Title: PE P-18:3_20:4

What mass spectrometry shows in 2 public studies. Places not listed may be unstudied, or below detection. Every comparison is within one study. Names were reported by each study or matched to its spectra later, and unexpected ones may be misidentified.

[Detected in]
• mPDAC1 cells (Mus musculus)	1 study
• pancreatic cancer cells (Mus musculus)	1 study
• liver (Mus musculus)	1 study
• brain (Mus musculus)	1 study

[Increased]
• alpha-eleostearic acid (50 uM, 24 h) vs vehicle, in RPMI — mouse pancreatic ductal adenocarcinoma mPDAC1 cells cultured in RPMI — 13x (n=3)
• alpha-eleostearic acid (50 uM, 24 h) vs vehicle, in TIFM — mouse pancreatic ductal adenocarcinoma mPDAC1 cells cultured in tumor interstitial fluid medium (TIFM) — 39x (n=3)
• alpha-eleostearic acid (50 uM, 24 h) vs vehicle, in TIFM plus arginine — mouse pancreatic ductal adenocarcinoma mPDAC1 cells cultured in TIFM supplemented with arginine (1.149 mM) — 38x (n=3)
• tung oil-BSA vs fatty acid-free BSA, cells in RPMI — mouse mPDAC1 pancreatic cancer cells cultured in RPMI — 7.4x (n=3)
• tung oil-BSA vs fatty acid-free BSA, cells in TIFM — mouse mPDAC1 pancreatic cancer cells cultured in TIFM (tumor interstitial fluid medium) — 18x (n=3)